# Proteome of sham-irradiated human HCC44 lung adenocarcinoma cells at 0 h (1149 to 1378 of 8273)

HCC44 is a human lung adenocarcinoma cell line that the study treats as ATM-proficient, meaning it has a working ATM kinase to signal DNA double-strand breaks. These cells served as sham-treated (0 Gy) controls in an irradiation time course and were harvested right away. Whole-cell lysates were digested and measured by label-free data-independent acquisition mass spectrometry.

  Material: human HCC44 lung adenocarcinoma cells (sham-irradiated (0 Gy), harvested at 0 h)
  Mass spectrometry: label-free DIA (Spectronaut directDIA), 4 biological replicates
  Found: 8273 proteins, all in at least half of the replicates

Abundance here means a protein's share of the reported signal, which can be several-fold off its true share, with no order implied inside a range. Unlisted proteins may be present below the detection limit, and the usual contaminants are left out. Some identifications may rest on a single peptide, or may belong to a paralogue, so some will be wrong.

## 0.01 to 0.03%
  30
  FERM domain-containing protein (A0A8I5KWQ7)
  Iron-sulfur clusters transporter ABCB7, mitochondrial (ABCB7) [O75027]
  ATP-binding cassette sub-family F member 2 (ABCF2) [Q9UG63]
  Complex I assembly factor ACAD9, mitochondrial (ACAD9) [Q9H845]
  Cytosolic acyl coenzyme A thioester hydrolase (ACOT7) [O00154]
  Peroxisomal acyl-coenzyme A oxidase 1 (ACOX1) [Q15067]
  Aminoacyl tRNA synthase complex-interacting multifunctional protein 1 (AIMP1) [Q12904]
  AP-1 complex subunit mu-1 (AP1M1) [Q9BXS5]
  MICOS complex subunit MIC26 (APOO) [Q9BUR5]
  ADP-ribosylation factor-like protein 6-interacting protein 1 (ARL6IP1) [Q15041]
  Outer mitochondrial transmembrane helix translocase (ATAD1) [Q8NBU5]
  V-type proton ATPase subunit d 1 (ATP6V0D1) [P61421]
  Lipid droplet-regulating VLDL assembly factor AUP1 (AUP1) [Q9Y679]
  BAR/IMD domain-containing adapter protein 2 (BAIAP2) [Q9UQB8]
  Bcl-2 homologous antagonist/killer (BAK1) [Q16611]
  Complement C4-A (C4A) [P0C0L4]
  Caprin-1 (CAPRIN1) [Q14444]
  Caveolae-associated protein 3 (CAVIN3) [Q969G5]
  Coiled-coil domain-containing protein 137 (CCDC137) [Q6PK04]
  Cell division cycle 5-like protein (CDC5L) [Q99459]
  CDK5 regulatory subunit-associated protein 3 (CDK5RAP3) [Q96JB5]
  Protein CDV3 homolog (CDV3) [Q9UKY7]
  CUG triplet repeat, RNA binding protein 1, isoform CRA_c (CELF1) [G5EA30]
  Charged multivesicular body protein 1a (CHMP1A) [Q9HD42]
  Charged multivesicular body protein 2A (CHMP2A) [M0R1T5]
  Charged multivesicular body protein 4b (CHMP4B) [Q9H444]
  Charged multivesicular body protein 6 (CHMP6) [Q96FZ7]
  Calmegin (CLGN) [O14967]
  Coatomer subunit beta' (COPB2) [P35606]
  Cleavage stimulation factor subunit 1 (CSTF1) [Q05048]
  Cleavage stimulation factor subunit 3 (CSTF3) [Q12996]
  Catenin alpha-1 (CTNNA1) [P35221]
  Catenin delta-1 (CTNND1) [O60716]
  Cathepsin B (CTSB) [P07858]
  Cullin-1 (CUL1) [Q13616]
  Cytochrome b5 (CYB5A) [P00167]
  NADH-cytochrome b5 reductase 1 (CYB5R1) [Q9UHQ9]
  Cytochrome b-245 light chain (CYBA) [P13498]
  Discoidin, CUB and LCCL domain-containing protein 2 (DCBLD2) [Q96PD2]
  Dynactin subunit 2 (DCTN2) [Q13561]
  ATP-dependent RNA helicase DDX19A (DDX19A) [Q9NUU7]
  Dehydrogenase/reductase SDR family member 7 (DHRS7) [Q9Y394]
  Diablo IAP-binding mitochondrial protein (DIABLO) [Q9NR28]
  Dimethyladenosine transferase (DIMT1) [Q9UNQ2]
  Exosome complex exonuclease RRP44 (DIS3) [Q9Y2L1]
  DnaJ homolog subfamily A member 1 (DNAJA1) [P31689]
  Dolichol-phosphate mannosyltransferase subunit 3 (DPM3) [Q9P2X0]
  Cytoplasmic dynein 1 light intermediate chain 1 (DYNC1LI1) [Q9Y6G9]
  Endothelin-converting enzyme 1 (ECE1) [P42892]
  Enoyl-CoA delta isomerase 1, mitochondrial (ECI1) [P42126]
  Proteasome adapter and scaffold protein ECM29 (ECPAS) [Q5VYK3]
  Early endosome antigen 1 (EEA1) [Q15075]
  EF-hand domain-containing protein D2 (EFHD2) [Q96C19]
  Interferon-induced, double-stranded RNA-activated protein kinase (EIF2AK2) [P19525]
  Eukaryotic translation initiation factor 3 subunit F (EIF3F) [O00303]
  Eukaryotic translation initiation factor 3 subunit G (EIF3G) [O75821]
  ER membrane protein complex subunit 6 (EMC6) [Q9BV81]
  Endoplasmic reticulum membrane protein complex subunit 7 (EMC7) [Q9NPA0]
  Persulfide dioxygenase ETHE1, mitochondrial (ETHE1) [O95571]
  Coagulation factor X (F10) [P00742]
  FAS-associated factor 2 (FAF2) [Q96CS3]
  Protein FAM210A (FAM210A) [Q96ND0]
  Protein FAM98A (FAM98A) [Q8NCA5]
  Protein FAM98B (FAM98B) [Q52LJ0]
  Peptidyl-prolyl cis-trans isomerase FKBP8 (FKBP8) [Q14318]
  Flotillin-2 (FLOT2) [Q14254]
  Fibronectin type III domain-containing protein 3B (FNDC3B) [Q53EP0]
  Forkhead box protein K1 (FOXK1) [P85037]
  Ras GTPase-activating protein-binding protein 2 (G3BP2) [Q9UN86]
  Glutamyl-tRNA(Gln) amidotransferase subunit B, mitochondrial (GATB) [O75879]
  Glutamine amidotransferase-like class 1 domain-containing protein 3, mitochondrial (GATD3) [P0DPI2]
  Glutaredoxin-3 (GLRX3) [O76003]
  Guanine nucleotide-binding protein subunit alpha-13 (GNA13) [Q14344]
  Guanine nucleotide-binding protein G(I)/G(S)/G(T) subunit beta-1 (GNB1) [P62873]
  Guanine nucleotide-binding protein G(I)/G(S)/G(O) subunit gamma-12 (GNG12) [Q9UBI6]
  Probable glutathione peroxidase 8 (GPX8) [Q8TED1]
  Glutathione S-transferase omega-1 (GSTO1) [P78417]
  GTP-binding protein 10 (GTPBP10) [A4D1E9]
  GTP-binding protein 4 (GTPBP4) [Q9BZE4]
  Histidine--tRNA ligase, mitochondrial (HARS2) [P49590]
  HLA class I histocompatibility antigen, B alpha chain (HLA-B) [P01889]
  Heterogeneous nuclear ribonucleoprotein A0 (HNRNPA0) [Q13151]
  Heterogeneous nuclear ribonucleoprotein F (HNRNPF) [P52597]
  Gamma-interferon-inducible protein 16 (IFI16) [Q16666]
  IST1 homolog (IST1) [P53990]
  Integrin alpha-6 (ITGA6) [P23229]
  Inositol 1,4,5-trisphosphate-gated calcium channel ITPR3 (ITPR3) [Q14573]
  Jupiter microtubule associated homolog 2 (JPT2) [Q9H910]
  Ragulator complex protein LAMTOR1 (LAMTOR1) [Q6IAA8]
  La-related protein 1 (LARP1) [Q6PKG0]
  Lipase maturation factor 2 (LMF2) [Q9BU23]
  U6 snRNA-associated Sm-like protein LSm3 (LSM3) [P62310]
  Lipolysis-stimulated lipoprotein receptor (LSR) [Q86X29]
  Microtubule-associated protein 1B (MAP1B) [P46821]
  E3 ubiquitin-protein ligase MARCHF5 (MARCHF5) [Q9NX47]
  Malignant T-cell-amplified sequence 1 (MCTS1) [Q9ULC4]
  Calcium uniporter protein, mitochondrial (MCU) [Q8NE86]
  NADP-dependent malic enzyme (ME1) [P48163]
  Mitofusin-2 (MFN2) [O95140]
  MICOS complex subunit MIC10 (MICOS10) [Q5TGZ0]
  Mitochondrial ribosome and complex I assembly factor AltMIEF1 (MIEF1) [L0R8F8]
  Large ribosomal subunit protein uL14m (MRPL14) [Q6P1L8]
  Large ribosomal subunit protein bL28m (MRPL28) [Q13084]
  Large ribosomal subunit protein uL4m (MRPL4) [Q9BYD3]
  Large ribosomal subunit protein mL44 (MRPL44) [Q9H9J2]
  Large ribosomal subunit protein mL54 (MRPL54) [Q6P161]
  Small ribosomal subunit protein uS15m (MRPS15) [P82914]
  Small ribosomal subunit protein mS40 (MRPS18B) [Q9Y676]
  Small ribosomal subunit protein mS26 (MRPS26) [Q9BYN8]
  Small ribosomal subunit protein mS33 (MRPS33) [Q9Y291]
  Small ribosomal subunit protein uS7m (MRPS7) [Q9Y2R9]
  Myb-binding protein 1A (MYBBP1A) [Q9BQG0]
  c-Myc-binding protein (MYCBP) [Q99417]
  Myosin regulatory light chain 2, atrial isoform (MYL7) [Q01449]
  N-alpha-acetyltransferase 15, NatA auxiliary subunit (NAA15) [Q9BXJ9]
  NADH dehydrogenase [ubiquinone] 1 alpha subcomplex subunit 5 (NDUFA5) [Q16718]
  NADH dehydrogenase [ubiquinone] 1 alpha subcomplex subunit 6 (NDUFA6) [P56556]
  NADH dehydrogenase [ubiquinone] 1 beta subcomplex subunit 6 (NDUFB6) [O95139]
  NADH dehydrogenase [ubiquinone] iron-sulfur protein 4, mitochondrial (NDUFS4) [O43181]
  NADH dehydrogenase [ubiquinone] iron-sulfur protein 5 (NDUFS5) [O43920]
  Protein NipSnap homolog 1 (NIPSNAP1) [Q9BPW8]
  Neurolysin, mitochondrial (NLN) [Q9BYT8]
  Neuropilin-1 (NRP1) [O14786]
  5'-nucleotidase domain-containing protein 2 (NT5DC2) [Q9H857]
  Nucleobindin-1 (NUCB1) [Q02818]
  FMR1-interacting protein NUFIP2 (NUFIP2) [Q7Z417]
  Nuclear pore complex protein Nup153 (NUP153) [P49790]
  Nuclear pore membrane glycoprotein 210 (NUP210) [Q8TEM1]
  Nuclear pore glycoprotein p62 (NUP62) [P37198]
  Nuclear pore complex protein Nup88 (NUP88) [Q99567]
  ORM1-like protein 3 (ORMDL3) [Q8N138]
  PEST proteolytic signal-containing nuclear protein (PCNP) [Q8WW12]
  PDZ and LIM domain protein 1 (PDLIM1) [O00151]
  Sister chromatid cohesion protein PDS5 homolog A (PDS5A) [Q29RF7]
  Pescadillo homolog (PES1) [O00541]
  Prefoldin subunit 6 (PFDN6) [O15212]
  PHD finger-like domain-containing protein 5A (PHF5A) [Q7RTV0]
  GPI-anchor transamidase component PIGT (PIGT) [Q969N2]
  Purine nucleoside phosphorylase (PNP) [P00491]
  DNA-directed RNA polymerase I subunit RPA49 (POLR1E) [Q9GZS1]
  Inorganic pyrophosphatase (PPA1) [Q15181]
  Peptidyl-prolyl cis-trans isomerase C (PPIC) [P45877]
  Serine/threonine-protein phosphatase PP1-beta catalytic subunit (PPP1CB) [P62140]
  Polyglutamine-binding protein 1 (PQBP1) [O60828]
  U4/U6 small nuclear ribonucleoprotein Prp3 (PRPF3) [O43395]
  U4/U6 small nuclear ribonucleoprotein Prp4 (PRPF4) [O43172]
  Pre-mRNA-processing factor 40 homolog A (PRPF40A) [O75400]
  Protein PRRC2C (PRRC2C) [Q9Y520]
  Prosaposin (PSAP) [P07602]
  Proteasome subunit alpha type-6 (PSMA6) [P60900]
  26S proteasome regulatory subunit 6A (PSMC3) [P17980]
  26S proteasome non-ATPase regulatory subunit 11 (PSMD11) [O00231]
  26S proteasome non-ATPase regulatory subunit 12 (PSMD12) [O00232]
  26S proteasome non-ATPase regulatory subunit 13 (PSMD13) [Q9UNM6]
  26S proteasome non-ATPase regulatory subunit 3 (PSMD3) [O43242]
  26S proteasome non-ATPase regulatory subunit 8 (PSMD8) [P48556]
  Phosphatidylserine synthase 2 (PTDSS2) [Q9BVG9]
  Poly(U)-binding-splicing factor PUF60 (PUF60) [Q9UHX1]
  RAB12, member RAS oncogene family (RAB12) [A0A3B3ITT1]
  Ras-related protein Rab-27A (RAB27A) [P51159]
  DNA repair protein RAD50 (RAD50) [Q92878]
  mRNA export factor RAE1 (RAE1) [P78406]
  Ran-specific GTPase-activating protein (RANBP1) [P43487]
  RNA-binding protein 14 (RBM14) [Q96PK6]
  RNA-binding protein 26 (RBM26) [Q5T8P6]
  RNA-binding protein 3 (RBM3) [P98179]
  RNA-binding protein 39 (RBM39) [Q14498]
  RNA-binding protein 4 (RBM4) [Q9BWF3]
  RNA-binding protein 42 (RBM42) [Q9BTD8]
  Protein RER1 (RER1) [O15258]
  Replication factor C subunit 2 (RFC2) [P35250]
  Replication factor C subunit 4 (RFC4) [P35249]
  Replication factor C subunit 5 (RFC5) [P40937]
  Small ribosomal subunit protein uS19 (RPS15) [P62841]
  Small ribosomal subunit protein uS12 (RPS23) [P62266]
  Ras-related protein R-Ras (RRAS) [P10301]
  Secretory carrier-associated membrane protein 3 (SCAMP3) [O14828]
  Protein SCO2 homolog, mitochondrial (SCO2) [O43819]
  Protein transport protein Sec23A (SEC23A) [Q15436]
  Protein transport protein Sec24C (SEC24C) [P53992]
  Selenoprotein S (SELENOS) [Q9BQE4]
  Selenide, water dikinase 1 (SEPHS1) [P49903]
  Splicing factor 3A subunit 3 (SF3A3) [Q12874]
  SH3 domain-binding glutamic acid-rich-like protein 3 (SH3BGRL3) [Q9H299]
  SH3 domain-binding protein 4 (SH3BP4) [Q9P0V3]
  E3 ubiquitin-protein ligase SHPRH (SHPRH) [Q149N8]
  Mitochondrial dicarboxylate carrier (SLC25A10) [Q9UBX3]
  Sodium bicarbonate cotransporter 3 (SLC4A7) [Q9Y6M7]
  High affinity cationic amino acid transporter 1 (SLC7A1) [P30825]
  Schlafen family member 5 (SLFN5) [Q08AF3]
  Slit homolog 1 protein (SLIT1) [O75093]
  Structural maintenance of chromosomes protein 3 (SMC3) [Q9UQE7]
  Smoothelin (SMTN) [P53814]
  U5 small nuclear ribonucleoprotein 200 kDa helicase (SNRNP200) [O75643]
  Sterol O-acyltransferase 1 (SOAT1) [P35610]
  Nuclear autoantigen Sp-100 (SP100) [P23497]
  Serine/arginine-rich splicing factor 1 (SRSF1) [Q07955]
  FACT complex subunit SSRP1 (SSRP1) [Q08945]
  Hsc70-interacting protein (ST13) [P50502]
  Stathmin (STMN1) [P16949]
  Syntaxin-12 (STX12) [Q86Y82]
  Syntaxin-4 (STX4) [Q12846]
  Syntaxin-5 (STX5) [Q13190]
  Succinate--CoA ligase [GDP-forming] subunit beta, mitochondrial (SUCLG2) [Q96I99]
  Sulfatase modifying factor 2 (SUMF2) [A0A494C1B1]
  Phosphatidate cytidylyltransferase, mitochondrial (TAMM41) [Q96BW9]
  Tubulin-specific chaperone A (TBCA) [O75347]
  Transforming growth factor-beta-induced protein ig-h3 (TGFBI) [Q15582]
  THAP domain-containing protein 11 (THAP11) [Q96EK4]
  Thrombospondin-1 (THBS1) [P07996]
  Transmembrane protein 11, mitochondrial (TMEM11) [P17152]
  Transmembrane protein 245 (TMEM245) [Q9H330]
  Torsin-1A-interacting protein 2 (TOR1AIP2) [Q8NFQ8]
  Triple functional domain protein (TRIO) [O75962]
  tRNA dimethylallyltransferase (TRIT1) [Q9H3H1]
  Pre-rRNA-processing protein TSR1 homolog (TSR1) [Q2NL82]
  Tubulin alpha-1C chain (TUBA1C) [Q9BQE3]
  Tubulin alpha-4A chain (TUBA4A) [P68366]
  Thymidylate synthase (TYMS) [P04818]
  Ubiquitin-conjugating enzyme E2 S (UBE2S) [Q16763]
  Ubiquitin recognition factor in ER-associated degradation protein 1 (UFD1) [Q92890]
  UTP--glucose-1-phosphate uridylyltransferase (UGP2) [Q16851]
  Ubiquinol-cytochrome c reductase complex assembly factor 2 (UQCC2) [Q9BRT2]
  Ubiquitin carboxyl-terminal hydrolase 10 (USP10) [Q14694]
  Vacuolar ATPase assembly integral membrane protein VMA21 (VMA21) [Q3ZAQ7]
  Vacuolar protein sorting-associated protein 29 (VPS29) [Q9UBQ0]
  Vacuolar protein sorting-associated protein 35 (VPS35) [Q96QK1]
  Protein YIPF4 (YIPF4) [Q9BSR8]
  Zinc finger protein-like 1 (ZFPL1) [O95159]